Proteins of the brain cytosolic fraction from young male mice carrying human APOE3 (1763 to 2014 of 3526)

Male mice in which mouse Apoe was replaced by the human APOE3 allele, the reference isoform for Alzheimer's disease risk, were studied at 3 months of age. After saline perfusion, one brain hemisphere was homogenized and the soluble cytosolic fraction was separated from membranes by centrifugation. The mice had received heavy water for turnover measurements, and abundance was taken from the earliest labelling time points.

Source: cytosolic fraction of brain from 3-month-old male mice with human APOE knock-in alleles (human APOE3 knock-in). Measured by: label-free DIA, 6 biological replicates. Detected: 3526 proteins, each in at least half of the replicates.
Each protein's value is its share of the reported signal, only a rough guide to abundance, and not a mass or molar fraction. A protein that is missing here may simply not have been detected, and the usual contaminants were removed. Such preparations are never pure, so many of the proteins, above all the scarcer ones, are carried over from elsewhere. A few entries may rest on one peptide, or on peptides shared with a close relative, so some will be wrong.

gene name,protein name,abundance (ppm),found in,annotated in
Anxa6,Annexin A6,58,6/6,cytoplasm and melanosome
Paox,Peroxisomal N(1)-acetyl-spermine/spermidine oxidase,58,6/6,peroxisome and cytoplasm
Scyl2,SCY1-like protein 2,58,6/6,cytoplasmic vesicle and clathrin-coated vesicle
Mettl26,Methyltransferase-like 26,58,6/6,
Dlgap4,Disks large-associated protein 4,58,6/6,membrane
Trappc2,Trafficking protein particle complex subunit 2,58,6/6,cytoplasm and perinuclear region
Ndufs1,"NADH-ubiquinone oxidoreductase 75 kDa subunit, mitochondrial",58,6/6,mitochondrion
Arih1,E3 ubiquitin-protein ligase ARIH1,58,6/6,cytoplasm and nucleus
Sgsm1,Small G protein signaling modulator 1,58,6/6,Golgi and cytoplasm
Cadm3,Cell adhesion molecule 3,58,6/6,cell membrane and cell junction
Mtss2,Protein MTSS 2,58,6/6,cytoplasm and cell projection
Tubg1,Tubulin gamma-1 chain,58,6/6,cytoplasm and cytoskeleton
Carm1,Histone-arginine methyltransferase CARM1,58,6/6,nucleus and cytoplasm
Coro2a,Coronin-2A,58,6/6,
Prmt8,Protein arginine N-methyltransferase 8,58,6/6,cell membrane
Tsg101,Tumor susceptibility gene 101 protein,57,6/6,cytoplasm and early endosome membrane
Stxbp6,Syntaxin-binding protein 6,57,6/6,cytoplasm and membrane
Eif2a,Eukaryotic translation initiation factor 2A,57,6/6,
Dr1,Protein Dr1,57,6/6,nucleus
Th,Tyrosine 3-monooxygenase,57,6/6,cytoplasm and perinuclear region
Ublcp1,Ubiquitin-like domain-containing CTD phosphatase 1,57,6/6,nucleus
Map7d2,MAP7 domain-containing protein 2,57,6/6,cytoplasm and cytoskeleton
Ube2d1,Ubiquitin-conjugating enzyme E2 D1,57,6/6,cytoplasm
Gnas,Guanine nucleotide-binding protein G(s) subunit alpha isoforms XLas,57,6/6,cell membrane and apical cell membrane
Hsd17b4,Peroxisomal multifunctional enzyme type 2,57,6/6,peroxisome
Vdac2,Non-selective voltage-gated ion channel VDAC2,57,6/6,mitochondrion and membrane
Mtor,Serine/threonine-protein kinase mTOR,57,6/6,lysosome and endoplasmic reticulum
Rap2a,Ras-related protein Rap-2a,57,6/6,midbody and cell projection
Nudt10,Diphosphoinositol polyphosphate phosphohydrolase 3-alpha,57,6/6,cytoplasm
Urod,Uroporphyrinogen decarboxylase,57,6/6,cytoplasm and cytosol
Pspc1,Paraspeckle component 1,57,6/6,nucleus and nucleolus
Atg7,Ubiquitin-like modifier-activating enzyme ATG7,57,6/6,cytoplasm and preautophagosomal structure
Wfs1,Wolframin,57,6/6,endoplasmic reticulum and cytoplasmic vesicle
Txndc12,Thioredoxin domain-containing protein 12,57,6/6,endoplasmic reticulum
Rptor,Regulatory-associated protein of mTOR,57,6/6,cytoplasm and lysosome
Rab3gap1,Rab3 GTPase-activating protein catalytic subunit,57,6/6,cytoplasm and endoplasmic reticulum
Pitpnm1,Membrane-associated phosphatidylinositol transfer protein 1,57,6/6,cytoplasm and Golgi
Wnk2,Serine/threonine-protein kinase WNK2,57,6/6,cytoplasm and cell membrane
Rbm3,RNA-binding protein 3,56,6/6,nucleus and cytoplasm
Matr3,Matrin-3,56,6/6,nucleus
Sfpq,"Splicing factor, proline- and glutamine-rich",56,6/6,nucleus and cytoplasm
Ark2n,Protein ARK2N,56,6/6,nucleus
Snd1,Staphylococcal nuclease domain-containing protein 1,56,6/6,cytoplasm and nucleus
Cep170b,Centrosomal protein of 170 kDa protein B,56,6/6,cytoplasm and cytoskeleton
Eif2b5,Translation initiation factor eIF2B subunit epsilon,56,6/6,cytoplasm and cytosol
Eci2,Enoyl-CoA delta isomerase 2,56,6/6,mitochondrion and peroxisome
Nenf,Neudesin,56,6/6,secreted and extracellular space
Srpk2,SRSF protein kinase 2,56,6/6,cytoplasm and nucleus
Copg1,Coatomer subunit gamma-1,56,6/6,cytoplasm and cytosol
Evl,Ena/VASP-like protein,56,6/6,cytoplasm and cytoskeleton
Ktn1,Kinectin,56,6/6,endoplasmic reticulum
Fn3k,Fructosamine-3-kinase,56,6/6,
Tbce,Tubulin-specific chaperone E,56,6/6,cytoplasm and cytoskeleton
Tmem33,Transmembrane protein 33,56,6/6,endoplasmic reticulum and melanosome
Gnal,Guanine nucleotide-binding protein G(olf) subunit alpha,56,6/6,cell membrane
Wdr48,WD repeat-containing protein 48,56,6/6,nucleus and cytoplasm
Nono,Non-POU domain-containing octamer-binding protein,56,6/6,nucleus and nucleolus
Akap12,A-kinase anchor protein 12,55,6/6,cytoplasm and cytoskeleton
Hnrnpm,Heterogeneous nuclear ribonucleoprotein M,55,6/6,nucleus
Plcd1,"1-phosphatidylinositol 4,5-bisphosphate phosphodiesterase delta-1",55,6/6,
Impdh1,Inosine-5'-monophosphate dehydrogenase 1,55,6/6,cytoplasm and nucleus
Cope,Coatomer subunit epsilon,55,6/6,cytoplasm and Golgi
Nrdc,Nardilysin,55,6/6,mitochondrion and cell projection
Itpk1,Inositol-tetrakisphosphate 1-kinase,55,6/6,
Slc2a3,"Solute carrier family 2, facilitated glucose transporter member 3",55,6/6,cell membrane and perikaryon
Hdhd3,Haloacid dehalogenase-like hydrolase domain-containing protein 3,55,6/6,
Aacs,Acetoacetyl-CoA synthetase,55,6/6,cytoplasm and cytosol
Uros,Uroporphyrinogen-III synthase,55,6/6,cytoplasm and cytosol
Kgd4,Alpha-ketoglutarate dehydrogenase component 4,55,6/6,mitochondrion
Dcun1d1,DCN1-like protein 1,55,6/6,nucleus and cytoplasm
Mon2,Protein MON2 homolog,55,6/6,early endosome membrane
Itsn1,Intersectin-1,55,6/6,endomembrane system and synapse
Macrod1,ADP-ribose glycohydrolase MACROD1,54,6/6,nucleus
Farsa,Phenylalanine--tRNA ligase alpha subunit,54,6/6,cytoplasm
Acaa1a,"3-ketoacyl-CoA thiolase A, peroxisomal",54,6/6,peroxisome
Clasp2,CLIP-associating protein 2,54,6/6,cytoplasm and cytoskeleton
Sart3,"Spliceosome associated factor 3, U4/U6 recycling protein",54,6/6,nucleus and nucleoplasm
Rcan1,Calcipressin-1,54,6/6,
Pick1,PRKCA-binding protein,54,6/6,cytoplasm and perinuclear region
Ube2j1,Ubiquitin-conjugating enzyme E2 J1,54,6/6,endoplasmic reticulum
Ccdc22,Coiled-coil domain-containing protein 22,54,6/6,endosome and cytoplasm
Adi1,Acireductone dioxygenase,54,6/6,cytoplasm and nucleus
Crat,Carnitine O-acetyltransferase,54,6/6,endoplasmic reticulum and peroxisome
Slc17a6,Vesicular glutamate transporter 2,54,6/6,cytoplasmic vesicle and secretory vesicle
Arfgef3,Brefeldin A-inhibited guanine nucleotide-exchange protein 3,54,6/6,cytoplasmic vesicle and secretory vesicle
Nos1,Nitric oxide synthase 1,54,6/6,cell membrane and sarcolemma
Haghl,Hydroxyacylglutathione hydrolase-like protein,54,6/6,
Mvk,Mevalonate kinase,54,6/6,cytoplasm and peroxisome
FAM120A,Constitutive coactivator of PPAR-gamma-like protein 1,53,6/6,cytoplasm and cell membrane
Msi2,RNA-binding protein Musashi homolog 2,53,6/6,cytoplasm
Cox4i1,"Cytochrome c oxidase subunit 4 isoform 1, mitochondrial",53,6/6,mitochondrion
Pank4,4'-phosphopantetheine phosphatase,53,6/6,cytoplasm
Cat,Catalase,53,6/6,peroxisome
Ptgr3,Prostaglandin reductase-3,53,6/6,peroxisome
Dlg3,Disks large homolog 3,53,6/6,
Vps45,Vacuolar protein sorting-associated protein 45,53,6/6,Golgi and endosome membrane
Efl1,Elongation factor-like GTPase 1,53,6/6,
Lyst,Lysosomal-trafficking regulator,53,6/6,cytoplasm
Zyx,Zyxin,53,6/6,cytoplasm and cytoskeleton
Ube2r2,Ubiquitin-conjugating enzyme E2 R2,53,6/6,
Fxn,"Frataxin, mitochondrial",53,6/6,mitochondrion and cytoplasm
Wdr26,WD repeat-containing protein 26,53,6/6,cytoplasm and nucleus
Prkag1,5'-AMP-activated protein kinase subunit gamma-1,53,6/6,
Sec23ip,SEC23-interacting protein,53,6/6,cytoplasmic vesicle and copii-coated vesicle membrane
Csad,Cysteine sulfinic acid decarboxylase,53,6/6,
Cnn3,Calponin-3,52,6/6,
Lrp1,Prolow-density lipoprotein receptor-related protein 1,52,6/6,cell membrane and membrane
Spart,Spartin,52,6/6,cytoplasm and midbody
Pde10a,"cAMP and cAMP-inhibited cGMP 3',5'-cyclic phosphodiesterase 10A",52,6/6,cytoplasm and cytosol
Cluh,Clustered mitochondria protein homolog,52,6/6,cytoplasm and cytoplasmic granule
Sdhb,"Succinate dehydrogenase [ubiquinone] iron-sulfur subunit, mitochondrial",52,6/6,mitochondrion
Ggt7,Glutathione hydrolase 7,52,6/6,membrane
Rabgap1,Rab GTPase-activating protein 1,52,6/6,cytoplasm and cytosol
Fech,"Ferrochelatase, mitochondrial",52,6/6,mitochondrion
Rab11fip5,Rab11 family-interacting protein 5,52,6/6,cytoplasm and recycling endosome membrane
Prkra,Interferon-inducible double-stranded RNA-dependent protein kinase activator A,52,6/6,cytoplasm and perinuclear region
Rbbp7,Histone-binding protein RBBP7,52,3/6,nucleus
Coq9,"Ubiquinone biosynthesis protein COQ9, mitochondrial",52,6/6,mitochondrion
Timm13,Mitochondrial import inner membrane translocase subunit Tim13,52,6/6,mitochondrion
Mtmr2,"Phosphatidylinositol-3,5-bisphosphate 3-phosphatase MTMR2",52,6/6,cytoplasm and early endosome membrane
Ston2,Stonin-2,52,6/6,cytoplasm and membrane
Nipsnap3b,Protein NipSnap homolog 3B,52,6/6,cytoplasm and cytosol
Wdr77,Methylosome protein WDR77,52,6/6,nucleus and cytoplasm
Metap2,Methionine aminopeptidase 2,52,6/6,cytoplasm
Rpl8,Large ribosomal subunit protein uL2,52,6/6,cytoplasm
Atp2a1,Sarcoplasmic/endoplasmic reticulum calcium ATPase 1,52,6/6,endoplasmic reticulum and sarcoplasmic reticulum membrane
Cfdp1,Craniofacial development protein 1,52,6/6,chromosome and centromere
Nploc4,Nuclear protein localization protein 4 homolog,51,6/6,cytoplasm and cytosol
Trappc2l,Trafficking protein particle complex subunit 2-like protein,51,6/6,cytoplasm and perinuclear region
Snx30,Sorting nexin-30,51,6/6,early endosome membrane
Eef1e1,Eukaryotic translation elongation factor 1 epsilon-1,51,6/6,cytoplasm and nucleus
Snrpe,Small nuclear ribonucleoprotein E,51,3/6,cytoplasm and cytosol
Ppp6c,Serine/threonine-protein phosphatase 6 catalytic subunit,51,6/6,mitochondrion and cytoplasm
Mvd,Diphosphomevalonate decarboxylase,51,6/6,cytoplasm
Flna,Filamin-A,51,6/6,cytoplasm and cell cortex
Uap1,UDP-N-acetylhexosamine pyrophosphorylase,51,6/6,cytoplasm and cytosol
Gipc1,PDZ domain-containing protein GIPC1,51,6/6,cytoplasm and membrane
Larp1,La-related protein 1,51,6/6,cytoplasm and cytoplasmic granule
Hsd17b11,Estradiol 17-beta-dehydrogenase 11,51,6/6,endoplasmic reticulum and lipid droplet
Kyat1,Kynurenine--oxoglutarate transaminase 1,51,6/6,cytoplasm and cytosol
Inpp5f,Phosphatidylinositide phosphatase SAC2,51,6/6,membrane and clathrin-coated pit
Mccc2,"Methylcrotonoyl-CoA carboxylase beta chain, mitochondrial",51,6/6,mitochondrion
Trappc6b,Trafficking protein particle complex subunit 6B,51,3/6,Golgi and endoplasmic reticulum
Akt1,RAC-alpha serine/threonine-protein kinase,51,6/6,cytoplasm and nucleus
Mgll,Monoglyceride lipase,51,6/6,cytoplasm and cytosol
Gsdme,Gasdermin-E,51,6/6,cell membrane and cytoplasm
Bcas3,BCAS3 microtubule associated cell migration factor,51,6/6,nucleus and cytoplasm
Dbt,"Lipoamide acyltransferase component of branched-chain alpha-keto acid dehydrogenase complex, mitochondrial",51,6/6,mitochondrion
Rhog,Rho-related GTP-binding protein RhoG,51,6/6,cell membrane
Lsamp,Limbic system-associated membrane protein,51,6/6,cell membrane
Pdxdc1,Pyridoxal-dependent decarboxylase domain-containing protein 1,51,6/6,
Nras,GTPase NRas,51,3/6,cell membrane and Golgi
Elmo2,Engulfment and cell motility protein 2,51,6/6,cytoplasm and cytosol
Serpina1b,Alpha-1-antitrypsin 1-2,50,6/6,secreted
Nhlrc2,NHL repeat-containing protein 2,50,6/6,cytoplasm and cytosol
Hnrnpl,Heterogeneous nuclear ribonucleoprotein L,50,6/6,nucleus and nucleoplasm
Pkig,cAMP-dependent protein kinase inhibitor gamma,50,6/6,
Babam2,BRISC and BRCA1-A complex member 2,50,6/6,cytoplasm and nucleus
Pak5,Serine/threonine-protein kinase PAK 5,50,3/6,mitochondrion and cytoplasm
Reep2,Receptor expression-enhancing protein 2,50,6/6,membrane
Plec,Plectin,50,6/6,cytoplasm and cytoskeleton
Eri3,ERI1 exoribonuclease 3,50,3/6,
Map1s,Microtubule-associated protein 1S,50,6/6,nucleus and cytoplasm
Htra2,"Serine protease HTRA2, mitochondrial",50,6/6,mitochondrion
Prkar1a,cAMP-dependent protein kinase type I-alpha regulatory subunit,50,6/6,cell membrane
Brsk1,Serine/threonine-protein kinase BRSK1,50,6/6,cytoplasm and nucleus
Tmx4,Thioredoxin-related transmembrane protein 4,50,6/6,nucleus and endoplasmic reticulum
Gtpbp1,GTP-binding protein 1,50,6/6,cytoplasm
App,Amyloid-beta precursor protein,50,6/6,cell membrane and membrane
Stk38l,Serine/threonine-protein kinase 38-like,50,6/6,cytoplasm and cytoskeleton
H1-3,Histone H1.3,50,3/6,nucleus and chromosome
Suox,"Sulfite oxidase, mitochondrial",49,6/6,mitochondrion
Cdc42bpb,Serine/threonine-protein kinase MRCK beta,49,6/6,cytoplasm and cell membrane
Rpn2,Dolichyl-diphosphooligosaccharide--protein glycosyltransferase subunit 2,49,6/6,endoplasmic reticulum
Copg2,Coatomer subunit gamma-2,49,6/6,cytoplasm and cytosol
Ostf1,Osteoclast-stimulating factor 1,49,6/6,cytoplasm
Ca1,Carbonic anhydrase 1,49,6/6,cytoplasm
Rap2b,Ras-related protein Rap-2b,49,6/6,recycling endosome membrane
Naa50,N-alpha-acetyltransferase 50,49,6/6,cytoplasm and nucleus
Arhgap35,Rho GTPase-activating protein 35,49,6/6,cytoplasm and cytoskeleton
Snrpd1,Small nuclear ribonucleoprotein Sm D1,49,6/6,cytoplasm and cytosol
Rpa1,Replication protein A 70 kDa DNA-binding subunit,49,3/6,nucleus and pml body
Nrbp2,Nuclear receptor-binding protein 2,49,6/6,cytoplasm
Rab12,Ras-related protein Rab-12,49,6/6,recycling endosome membrane and lysosome
Copz1,Coatomer subunit zeta-1,49,6/6,cytoplasm and Golgi
Acadvl,"Very long-chain specific acyl-CoA dehydrogenase, mitochondrial",49,6/6,mitochondrion
Fnbp1,Formin-binding protein 1,49,6/6,cytoplasm and cytoskeleton
Fam169a,Soluble lamin-associated protein of 75 kDa,49,6/6,nucleus
Pak3,Serine/threonine-protein kinase PAK 3,49,6/6,cytoplasm
Ptpn23,Tyrosine-protein phosphatase non-receptor type 23,48,6/6,nucleus and cytoplasm
Gmppa,Mannose-1-phosphate guanylyltransferase regulatory subunit alpha,48,6/6,cytoplasm
Ppp4c,Serine/threonine-protein phosphatase 4 catalytic subunit,48,6/6,cytoplasm and nucleus
Inf2,Inverted formin-2,48,6/6,cytoplasm and perinuclear region
Cdk14,Cyclin-dependent kinase 14,48,6/6,cell membrane and cytoplasm
Ampd3,AMP deaminase 3,48,6/6,
Fdxr,"NADPH:adrenodoxin oxidoreductase, mitochondrial",48,6/6,mitochondrion
Srgap3,SLIT-ROBO Rho GTPase-activating protein 3,48,6/6,
Abraxas2,BRISC complex subunit Abraxas 2,48,6/6,cytoplasm and nucleus
Pak6,Serine/threonine-protein kinase PAK 6,48,3/6,cytoplasm and nucleus
Naga,Alpha-N-acetylgalactosaminidase,48,6/6,lysosome
Npl,N-acetylneuraminate lyase,48,6/6,cytoplasm
Rabep1,Rab GTPase-binding effector protein 1,48,6/6,cytoplasm and early endosome
Mink1,Misshapen-like kinase 1,48,6/6,cytoplasm and postsynaptic density
Fbxo7,F-box only protein 7,48,6/6,cytoplasm and nucleus
Tex2,Testis-expressed protein 2,48,6/6,endoplasmic reticulum and nucleus
Cda,Cytidine deaminase,48,6/6,
Slc4a1,Band 3 anion transport protein,48,6/6,cell membrane and basolateral cell membrane
Gc,Vitamin D-binding protein,48,6/6,secreted
Acbd6,Acyl-CoA-binding domain-containing protein 6,48,6/6,cytoplasm and nucleus
Dis3l2,DIS3-like exonuclease 2,48,6/6,cytoplasm and p-body
Wipf2,WAS/WASL-interacting protein family member 2,48,6/6,cytoplasm and cytoskeleton
Snrpg,Small nuclear ribonucleoprotein G,48,6/6,cytoplasm and cytosol
Nrbp1,Nuclear receptor-binding protein,48,6/6,cytoplasm and cell cortex
Pabpn1,Polyadenylate-binding protein 2,48,6/6,cytoplasm and nucleus
Snrpa1,U2 small nuclear ribonucleoprotein A',47,6/6,nucleus
Nck1,SH2/SH3 adapter protein Nck1,47,6/6,cytoplasm and endoplasmic reticulum
Psme3,Proteasome activator complex subunit 3,47,6/6,nucleus and cytoplasm
Galm,Galactose mutarotase,47,6/6,cytoplasm
Cirbp,Cold-inducible RNA-binding protein,47,6/6,nucleus and nucleoplasm
Tgm2,Protein-glutamine gamma-glutamyltransferase 2,47,6/6,cytoplasm and cytosol
Tp53bp1,TP53-binding protein 1,47,6/6,nucleus and chromosome
Nudcd1,NudC domain-containing protein 1,47,6/6,cytoplasm and nucleus
Lhpp,Phospholysine phosphohistidine inorganic pyrophosphate phosphatase,47,6/6,cytoplasm and nucleus
C1qc,Complement C1q subcomponent subunit C,47,6/6,secreted and cell surface
Trim9,E3 ubiquitin-protein ligase TRIM9,47,6/6,cytoplasm and cell projection
Ranbp9,Ran-binding protein 9,47,6/6,cytoplasm and cell membrane
Mapk8ip3,C-Jun-amino-terminal kinase-interacting protein 3,47,6/6,cytoplasm and Golgi
Trappc12,Trafficking protein particle complex subunit 12,47,6/6,endoplasmic reticulum and nucleus
Agfg1,Arf-GAP domain and FG repeat-containing protein 1,47,6/6,nucleus and cytoplasmic vesicle
Iah1,Isoamyl acetate-hydrolyzing esterase 1 homolog,47,6/6,
Ptbp2,Polypyrimidine tract-binding protein 2,47,6/6,nucleus
Mapk9,Mitogen-activated protein kinase 9,46,6/6,cytoplasm and nucleus
Csdc2,Cold shock domain-containing protein C2,46,6/6,nucleus and cytoplasm
Ccdc177,Coiled-coil domain-containing protein 177,46,6/6,
Nptx1,Neuronal pentraxin-1,46,6/6,secreted and cytoplasmic vesicle
Rbm12,RNA-binding protein 12,46,6/6,nucleus
Ppil1,Peptidyl-prolyl cis-trans isomerase-like 1,46,6/6,nucleus
Rbm14,RNA-binding protein 14,46,6/6,nucleus and nucleolus
Kpna1,Importin subunit alpha-5,46,6/6,cytoplasm and nucleus
Ankmy2,Ankyrin repeat and MYND domain-containing protein 2,46,6/6,cell projection and cilium
Anln,Anillin,46,6/6,nucleus and cytoplasm
Chmp7,Charged multivesicular body protein 7,46,6/6,cytoplasm and nucleus
Kif3a,Kinesin-like protein KIF3A,46,6/6,cytoplasm and cytoskeleton
Pgm2,Phosphopentomutase,46,6/6,cytoplasm and cytosol
Slc2a1,"Solute carrier family 2, facilitated glucose transporter member 1",46,6/6,cell membrane and photoreceptor inner segment
Nqo2,Ribosyldihydronicotinamide dehydrogenase [quinone],46,6/6,cytoplasm
Itch,E3 ubiquitin-protein ligase Itchy,46,6/6,cell membrane and cytoplasm
Lnpk,Endoplasmic reticulum junction formation protein lunapark,46,6/6,endoplasmic reticulum
Ybx1,Y-box-binding protein 1,46,6/6,cytoplasm and nucleus
Snap29,Synaptosomal-associated protein 29,45,6/6,cytoplasm and Golgi
Lgi1,Leucine-rich glioma-inactivated protein 1,45,6/6,secreted and synapse
Kifap3,Kinesin-associated protein 3,45,6/6,